== Chlamydomonas reinhardtii CHLRE_07g334900v5 Methyl-accepting transducer domain-containing protein ==

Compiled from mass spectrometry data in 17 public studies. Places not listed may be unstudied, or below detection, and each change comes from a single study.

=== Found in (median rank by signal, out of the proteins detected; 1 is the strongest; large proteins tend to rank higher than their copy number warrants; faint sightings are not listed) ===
cultured cells | #1200 of 2700 (16 studies, middle half 1000 to 1500)

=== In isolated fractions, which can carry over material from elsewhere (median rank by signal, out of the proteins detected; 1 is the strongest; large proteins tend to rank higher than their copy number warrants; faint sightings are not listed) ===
thylakoids, BN-PAGE gel region | #180 of 820 (1 study)

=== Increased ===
Chlamydomonas reinhardtii CC-4349 cells grown photoautotrophically; very low CO2 (24 h) vs high CO2, in wild type: 1.5× (n=6)